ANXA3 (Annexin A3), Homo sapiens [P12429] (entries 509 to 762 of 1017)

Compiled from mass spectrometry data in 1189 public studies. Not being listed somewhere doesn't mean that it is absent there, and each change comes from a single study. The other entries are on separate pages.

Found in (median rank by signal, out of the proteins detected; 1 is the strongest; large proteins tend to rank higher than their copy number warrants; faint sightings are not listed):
• iris; rank 1400 of 2800 (1 study)
• cytotrophoblast progenitor cells; rank 1400 of 2900 (1 study)
• MKN45 cells; rank 1300 of 2400 (1 study)
• Huh-7 Lunet cells; rank 1400 of 2700 (1 study)
• 2102Ep cells; rank 1500 of 3200 (1 study)
• dental pulp stem cells; rank 1700 of 4400 (1 study)
• dermis; rank 1300 of 2500 (2 studies, 780 to 1900)
• proximal colon; rank 1000 of 1600 (1 study)
• iPSC-derived midbrain progenitor cells; rank 2200 of 6700 (1 study)
• white matter; rank 1900 of 5200 (2 studies, 1900 to 2000)
• iPSC-derived neurons; rank 2300 of 7400 (4 studies, 1400 to 5500)
• iPSC-derived microglia; rank 2000 of 5000 (2 studies, 1500 to 2400)
• liver spheroids; rank 2100 of 5900 (1 study)
• AML blasts; rank 2100 of 5800 (2 studies, 1000 to 3200)
• HepAD38 cells; rank 1900 of 4400 (1 study)
• middle temporal gyrus; rank 1600 of 3200 (1 study)
• Merkel cell carcinoma xenograft tumor (Homo sapiens with Mus musculus); rank 2900 of 11000 (1 study)
• U251 cells; rank 2100 of 5400 (3 studies, 1400 to 2300)
• H9 embryonic stem cells; rank 1900 of 4600 (1 study)
• iPSC-derived podocytes; rank 1700 of 3400 (1 study)
• CA1 region of hippocampus; rank 2100 of 5300 (1 study)
• HBLAK cells; rank 1400 of 2400 (1 study)
• HPNE cells; rank 2000 of 4900 (1 study)
• temporal cortex; rank 2100 of 5300 (1 study)
• HCCLM3 cells; rank 2200 of 5800 (1 study)
• adrenal gland; rank 2300 of 6300 (3 studies, 1100 to 2700)
• liver; rank 2000 of 4800 (16 studies, middle half 1600 to 2300)
• cerebral cortex; rank 2200 of 5600 (3 studies, 2000 to 4400)
• dermal fibroblasts; rank 2300 of 5700 (6 studies, 1400 to 4500)
• neural stem cells; rank 2800 of 8400 (2 studies, 2300 to 3200)
• cerebellum; rank 1800 of 3700 (4 studies, 1800 to 2500)
• foreskin fibroblasts; rank 2900 of 9000 (1 study)
• T47D cells; rank 2200 of 5200 (4 studies, 710 to 2500)
• U-87 MG cells; rank 1500 of 2500 (1 study)
• SW1710 cells; rank 1500 of 2500 (1 study)
• Jurkat cells; rank 2700 of 7600 (6 studies, 1300 to 5200)
• HEK293 cells; rank 2500 of 6600 (33 studies, middle half 1500 to 3400)
• HepaRG cells; rank 1500 of 2200 (2 studies, 1400 to 1500)
• prostate cancer cells; rank 2800 of 8400 (2 studies, 1300 to 4300)
• coronary artery smooth muscle cells; rank 1900 of 3600 (2 studies, 1500 to 2200)
• aortic smooth muscle cells; rank 2200 of 5300 (1 study)
• stem cell-derived cerebral organoids; rank 2300 of 5600 (1 study)
• entorhinal cortex; rank 2200 of 4800 (1 study)
• mesenchymal stem cells; rank 1800 of 3300 (1 study)
• olfactory bulb; rank 1700 of 3000 (2 studies, 1700 to 1800)
• MDA-MB-415 cells; rank 2000 of 4000 (1 study)
• trophectoderm stem cells; rank 1800 of 3000 (1 study)
• HepG2 cells; rank 2500 of 6200 (19 studies, middle half 1600 to 3100)
• prostate tumor orthograft (Homo sapiens with Mus musculus); rank 1800 of 3000 (1 study)
• jejunal enterocytes; rank 2500 of 6200 (1 study)
• fibroblasts (Homo sapiens with human cytomegalovirus); rank 2700 of 6600 (1 study)
• SK-N-SH cells (Homo sapiens with West Nile virus); rank 1900 of 3200 (1 study)
• cultured cancer cells; rank 3100 of 8300 (1 study)
• acute myeloid leukemia cells; rank 2200 of 4300 (1 study)
• anus; rank 1700 of 2600 (1 study)
• hippocampus; rank 2200 of 4200 (3 studies, 1900 to 2600)
• H1944 cells; rank 1800 of 2700 (1 study)
• glioma stem cells; rank 2900 of 7000 (1 study)
• SK-N-SH cells (Homo sapiens with Japanese encephalitis virus); rank 2000 of 3200 (1 study)
• Ewing sarcoma xenograft tumors (Homo sapiens with Mus musculus); rank 2600 of 5600 (1 study)
• intermediate monocytes; rank 2200 of 4100 (1 study)
• HEK293 Flp-In cells; rank 3200 of 8400 (1 study)
• premotor cortex; rank 2100 of 3700 (1 study)
• induced neurons; rank 3300 of 8700 (2 studies, 2700 to 3900)
• gingival fibroblasts (Homo sapiens with Human alphaherpesvirus 1); rank 2600 of 5200 (1 study)
• monocytes; rank 2200 of 3900 (1 study)
• femoral artery; rank 2200 of 3600 (1 study)
• KYSE-270 cells; rank 3300 of 8300 (1 study)
• CD4+ CAR-T cells; rank 2600 of 5100 (1 study)
• T cells; rank 2100 of 3400 (2 studies, 1900 to 2400)
• iPSC-derived macrophages; rank 2700 of 5300 (3 studies, 1900 to 3000)
• DKFZ-BT66 cells; rank 2800 of 5700 (1 study)
• fibroblasts (Homo sapiens with Murine respirovirus); rank 3200 of 7300 (1 study)
• fibroblasts; rank 3200 of 7300 (3 studies, 1100 to 4700)
• SaOS-2 cells; rank 3100 of 7000 (1 study)
• 22Rv1 cells; rank 2700 of 5100 (3 studies, 1600 to 2700)
• NCI-H2030 cells; rank 2700 of 5000 (1 study)
• parietal cortex; rank 2300 of 3700 (1 study)
• midbrain organoids; rank 3000 of 6300 (1 study)
• synovial membrane; rank 3200 of 7000 (1 study)
• occipital cortex; rank 2400 of 3800 (1 study)
• 293T cells; rank 3400 of 7600 (1 study)
• SK-N-SH cells; rank 2200 of 3300 (1 study)
• 293T cells (Homo sapiens with Severe acute respiratory syndrome coronavirus 2); rank 3400 of 7600 (1 study)
• Flp-In 293 cells; rank 3500 of 7700 (1 study)
• Expi293F cells; rank 2300 of 3400 (1 study)
• MIA PaCa-2 cells; rank 2900 of 5300 (2 studies, 50 to 5800)
• kidney organoids; rank 2300 of 3400 (1 study)
• CHME3 cells; rank 2500 of 3800 (1 study)
• perirhinal cortex; rank 2900 of 4900 (1 study)
• peripheral blood leukocytes; rank 2700 of 4100 (1 study)
• myotubes; rank 3000 of 4800 (1 study)
• H460 cells; rank 3500 of 6500 (1 study)
• mature monocyte-derived dendritic cells; rank 2700 of 3800 (1 study)
• 1321N1 cells; rank 4500 of 11000 (1 study)
• MOLT-4 cells; rank 3200 of 5600 (2 studies, 2300 to 4200)
• HEK293T cells; rank 3700 of 7300 (15 studies, middle half 2300 to 4300)
• KG-1a cells; rank 3400 of 6000 (1 study)
• iPSC-derived cortical neurons; rank 3300 of 5500 (2 studies, 2200 to 4300)
• medulloblastoma; rank 4100 of 8200 (1 study)
• medulloblastoma tumor; rank 4100 of 8300 (1 study)
• HFFF-TERT fibroblasts (Homo sapiens with human cytomegalovirus); rank 3500 of 5800 (1 study)
• T-REx-293 cells; rank 3900 of 7100 (2 studies, 2400 to 5300)
• K029A cells; rank 3900 of 6600 (1 study)
• leukemic stem/progenitor cells; rank 4200 of 7800 (1 study)
• THP-1 macrophages; rank 3400 of 4900 (1 study)
• cultured adipocytes; rank 3700 of 6000 (1 study)
• IMR-90 cells; rank 4200 of 7500 (1 study)
• CD8+ CAR-T cells; rank 4000 of 6400 (1 study)
• JJN-3 cells; rank 4700 of 8400 (1 study)
• Flp-In T-REx 293 cells; rank 4700 of 8300 (1 study)
• skin tumor; rank 4200 of 6500 (1 study)
• lymphoma cell lines; rank 5000 of 9100 (1 study)
• A375 cells; rank 4300 of 6400 (2 studies, 3100 to 5400)
• THP-1 macrophages (Homo sapiens with Vaccinia virus); rank 4800 of 7200 (1 study)
• MV4-11 cells; rank 5400 of 8400 (2 studies, 4900 to 5800)
• LP-1 cells; rank 5400 of 8100 (1 study)
• BLM cells; rank 5300 of 7700 (1 study)

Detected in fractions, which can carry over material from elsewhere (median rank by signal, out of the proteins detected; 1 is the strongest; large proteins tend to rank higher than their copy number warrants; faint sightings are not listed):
• neutrophils, cytosol; rank 14 of 980 (2 studies, 11 to 16)
• Capan-2 cells, culture medium; rank 24 of 560 (1 study)
• seminal plasma, extracellular vesicles; rank 50 of 2200 (1 study)
• MDA-MB-231 cells, cytosol; rank 69 of 4200 (1 study)
• LS1034 cells, culture medium; rank 130 of 5700 (1 study)
• COLO 205 cells, extracellular vesicles; rank 79 of 2100 (1 study)
• saliva, extracellular vesicles; rank 52 of 900 (2 studies, 46 to 58)
• lung, soluble fraction; rank 85 of 2300 (1 study)
• neutrophils, neutrophil extracellular traps; rank 36 of 400 (2 studies, 15 to 57)
• HUVEC, culture medium; rank 120 of 3100 (1 study)
• aortic valve, extracellular vesicles; rank 64 of 900 (1 study)
• bronchoalveolar lavage fluid, depleted of abundant proteins; rank 74 of 1200 (2 studies, 45 to 100)
• HPDE cells, culture medium; rank 110 of 2000 (1 study)
• MCF10A cells, extracellular vesicles; rank 86 of 1300 (2 studies, 17 to 150)
• keratinocytes, culture medium; rank 96 of 1400 (2 studies, 86 to 110)
• SW480 cells, extracellular vesicles; rank 110 of 1600 (2 studies, 100 to 110)
• appendix, lysosome-enriched fraction; rank 120 of 2100 (1 study)
• HCT116 cells, extracellular vesicles; rank 110 of 1800 (1 study)
• amniotic fluid, extracellular vesicles; rank 170 of 3400 (3 studies, 150 to 350)
• nasal epithelial cells, mucus; rank 190 of 4000 (1 study)
• Caco-2 cells, extracellular vesicles; rank 120 of 1700 (1 study)
• bronchial epithelial cells, mucus; rank 210 of 4000 (1 study)
• MDA-MB-231 cells, sheddome supernatant; rank 150 of 2100 (1 study)
• DOK cells, migrasomes; rank 170 of 2300 (1 study)
• SiHa cells, cytoplasm; rank 160 of 2200 (1 study)
• ARPE-19 cells, extracellular vesicles; rank 150 of 1700 (1 study)
• HT-29 cells, extracellular vesicles; rank 170 of 2300 (1 study)
• HBEC34-KT cells, culture medium; rank 140 of 1400 (1 study)
• gastric mucus, mucus; rank 120 of 970 (1 study)
• 16HBE14o- cells, extracellular vesicles; rank 110 of 830 (1 study)
• kidney organoids, cell surface; rank 74 of 350 (1 study)
• pancreatic cancer cell lines, nucleus; rank 210 of 2800 (1 study)
• HPDE H6c7 cells, culture medium; rank 91 of 510 (1 study)
• pancreatic cancer cell lines, culture medium; rank 180 of 1800 (1 study)
• lung, extracellular vesicles; rank 180 of 1800 (1 study)
• HIPEC cells, extracellular vesicles (Homo sapiens with Human betaherpesvirus 5); rank 200 of 2300 (1 study)
• cerebrospinal fluid, extracellular vesicles; rank 93 of 470 (1 study)
• HCC4011 cells, culture medium; rank 130 of 850 (1 study)
• pancreatic cancer cell lines, cell surface; rank 260 of 3600 (1 study)
• skin, amyloid fibril extract; rank 190 of 1900 (1 study)
• HCT116 cells, culture medium; rank 230 of 2500 (1 study)
• NCI-H358 cells in decellularized lung scaffold, extracellular matrix extract (Homo sapiens with Rattus norvegicus); rank 270 of 3000 (1 study)
• HT-1197 cells, amyloid fraction; rank 190 of 1500 (1 study)
• HCT116 cells, cytoplasm; rank 280 of 3000 (2 studies, 180 to 390)
• MDA-MB-231 cells, membranes; rank 350 of 4300 (1 study)
• HCT116 cells, membranes; rank 290 of 3100 (2 studies, 83 to 500)
• AsPC-1 cells, culture medium; rank 200 of 1300 (1 study)
• stromal vascular fraction, extracellular vesicles; rank 110 of 390 (1 study)
• SW480 cells, culture medium; rank 340 of 3700 (2 studies, 81 to 600)
• MDA-MB-468 cells, culture medium; rank 280 of 2400 (1 study)
• endothelial cells, soluble fraction; rank 130 of 530 (1 study)
• adipocytes, extracellular vesicles; rank 180 of 920 (1 study)
• ascites, extracellular vesicles; rank 220 of 1500 (1 study)
• HIPEC cells, extracellular vesicles; rank 280 of 2200 (1 study)
• urine, extracellular vesicles; rank 230 of 1500 (5 studies, 92 to 670)
• hemodialysis filter membrane eluate, eluate; rank 200 of 1000 (1 study)
• KM12L4a cells, culture medium; rank 320 of 2700 (1 study)
• MDA-MB-231 cells, extracellular vesicles; rank 270 of 1800 (6 studies, 210 to 400)
• carotid atherosclerotic plaque, extracellular vesicles; rank 200 of 980 (2 studies, 190 to 210)
• amniotic epithelial cells, culture medium; rank 200 of 890 (1 study)
• blood, depleted of abundant proteins; rank 180 of 710 (1 study)
• HepG2 cells, mitochondria; rank 270 of 1700 (1 study)
• cardiac progenitor cells, extracellular vesicles; rank 250 of 1300 (1 study)
• HCC4006 cells, culture medium; rank 200 of 850 (1 study)
• MCF-7 cells, extracellular vesicles; rank 340 of 2400 (2 studies, 120 to 550)
• PC-3 cells, extracellular vesicles; rank 340 of 2300 (2 studies, 120 to 560)
• white matter, extracellular vesicles; rank 420 of 3500 (1 study)
• HUVEC, extracellular vesicles (Homo sapiens with Zika virus); rank 180 of 660 (1 study)
• stomach, ultrafiltrate below 10 kDa; rank 320 of 1700 (1 study)
• wound fluid, peptide fraction (<30 kDa filtrate); rank 230 of 840 (1 study)
• AGS cells, extracellular vesicles; rank 300 of 1400 (1 study)
• Huh7 cells, cytoplasm; rank 610 of 5700 (1 study)
• AGS cells, extracellular vesicles (Homo sapiens with Helicobacter pylori); rank 320 of 1600 (1 study)
• aorta, whole extract; rank 280 of 1200 (1 study)
• H3255 cells, culture medium; rank 240 of 840 (1 study)
• BEAS-2B cells, cytoplasm; rank 500 of 3800 (1 study)
• endothelial cells, extracellular vesicles; rank 270 of 1100 (1 study)
• induced pluripotent stem cells, culture medium; rank 340 of 1600 (1 study)
• brain microvessels, microvessels; rank 350 of 1600 (1 study)
• aorta, anion exchange late peak; rank 300 of 1200 (1 study)
• colorectal cancer cell lines, culture medium; rank 560 of 4100 (1 study)
• blood plasma, depleted of abundant proteins; rank 580 of 3900 (2 studies, 310 to 860)
• A549 cells, late endosomes (Homo sapiens with Influenza A virus); rank 820 of 7200 (1 study)
• 16HBE14o- cells, microvesicles (Homo sapiens with Mycobacteroides abscessus); rank 650 of 4500 (1 study)
• OVCAR-8 cells, cell surface; rank 370 of 1300 (1 study)
• HCT116 cells, nucleus; rank 690 of 4100 (2 studies, 410 to 980)
• 16HBE14o- cells, microvesicles; rank 690 of 3800 (1 study)
• MDA-MB-231 cells, culture medium; rank 590 of 2700 (3 studies, 99 to 620)
• LoVo cells, extracellular vesicles; rank 520 of 2000 (1 study)
• platelets, secretome; rank 520 of 1900 (1 study)
• Caco-2 cells, culture medium; rank 620 of 2200 (1 study)
• HEK293F cells, cytoplasm; rank 1100 of 5700 (1 study)
• iPSC-derived astrocytes, extracellular vesicles; rank 860 of 3600 (1 study)
• iPSC-derived astrocytes, extracellular vesicles (Homo sapiens with JC polyomavirus); rank 920 of 3600 (1 study)
• angular gyrus, sarkosyl-insoluble fraction; rank 1000 of 4000 (1 study)
• cerebral cortex, microvessels; rank 1300 of 6100 (1 study)
• A549 cells, early endosomes (Homo sapiens with Influenza A virus); rank 1400 of 7400 (1 study)
• induced pluripotent stem cells, mitochondria-enriched membranes; rank 970 of 3300 (1 study)
• spinal cord, synaptoneurosomes; rank 1500 of 5500 (1 study)
• naive pluripotent stem cells, chromatin; rank 1500 of 5600 (1 study)
• cerebral cortex, synaptoneurosomes; rank 1500 of 5400 (1 study)

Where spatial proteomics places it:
• cytosol; U2OS cells, Flp-In 293 cells, HEK293 cells, SGBS adipocytes, SGBS preadipocytes, HaCaT cells, CFBE41o- cells, A549 cells

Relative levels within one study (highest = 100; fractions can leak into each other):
• thyroid cancer cells 100, pleura cancer cell lines 64, large intestine cancer cell lines 52, stomach cancer cell lines 45, down to central nervous system cancer cell lines 6
• ABC-1 cells 100, RERF-LC-KJ cells 99, PC-3 cells 16
• HCC1937 cells 100, HCC1954 cells 98, HCC70 cells 63, HCC1187 cells 57, down to BT-549 cells 26
• SUM149PT cells 100, HCC1143 cells 98, CAL-51 cells 46, HCC38 cells 42, down to MDA-MB-157 cells 20
• HCC1937 cells 100, MDA-MB-468 cells 71, MDA-MB-231 cells 60, HCC1599 cells 41, down to BT-549 cells 19
• induced pluripotent stem cells 100, neural progenitor cells 25, cortical neurons 17
• Kupffer cells 100, liver sinusoidal endothelial cells 10, hepatic stellate cells 5
• induced pluripotent stem cells 100, embryoid bodies 78, foreskin fibroblasts 15
• HT-29 cells 100, induced pluripotent stem cells 39, RKO cells 6
• embryoid bodies 100, embryonic stem cells 78, foreskin fibroblasts 34
• embryoid bodies 100, embryonic stem cells 24, foreskin fibroblasts 16
• SKM-1 cells 100, HEL92.1.7 cells 57, SET-2 cells 18, KG-1a cells 4, down to SD-1 cells 1
• SK-MEL-1 cells 100, A375 cells 58, G-361 cells 19, RPMI-7951 cells 14, down to SK-MEL-3 cells 3
• PEER cells 100, RPMI-8402 cells 68, A3 cells 48, MOLT-4 cells 36, down to P30-OHKUBO cells 3
• SU.86.86 cells 100, KYSE-270 cells 6
• embryonic stem cells 100, 2102Ep cells 36
• lung alveoli 100, fibroblastic foci 18, mature scar 10
• MKN cells 100, NUGC cells 52
• HUVEC 100, iPSC-derived endothelial cells 5, induced pluripotent stem cells 4
• CAL-33 cells 100, Jurkat cells 4, HEK293T cells 2, SK-N-AS cells 1
• stromal vascular fraction 100, white adipose tissue 32, adipocytes 6
• HCT116 cells 100, RPE1 cells 15, U2OS cells 14, HEK293T cells 4
• SNU-182 cells 100, HuH-6 cells 76, SNU-387 cells 49, Hep3B cells 49, down to HLF cells 1
• NCI-H1975 cells 100, A431 cells 47, SK-MEL-147 cells 44, MCF7 cells 38, down to NCI-H2030 cells 1
• colorectal cancer cell lines culture medium 100, cancer-associated fibroblasts culture medium 42, pancreatic cancer cell lines culture medium 33, lung cancer cell lines culture medium 28
• SW1990 cells 100, Panc 10.05 cells 66, HPAC cells 33, AsPC-1 cells 10, down to PANC-1 cells 1
• A549 cells 100, U2OS cells 42, MCF7 cells 8, HepG2 cells 8, down to GAMG cells 1
• SNU-182 cells 100, Huh-6 cells 76, PH5CM-LTb1 cells 49, SNU-387 cells 49, down to HLF cells 1
• NCI-H1975 cells culture medium 100, NCI-H1437 cells culture medium 7, NCI-H23 cells culture medium 2
• KURAMOCHI cells 100, SK-OV-3 cells 54, JHOC-5 cells 52, NIH:OVCAR-3 cells 50, down to OVSAHO cells 37
• gastric tumor tissue 100, gastric tumor tissue immune cells 22, gastric tumor stroma 14
• fractions of neural stem cells: cytosol 100, whole 91, nucleus 32
• fractions of DiFi cells: extracellular vesicles 100, heavy extracellular vesicles 37
• K562 cells 100, MOLM-16 cells 39, NOMO-1 cells 12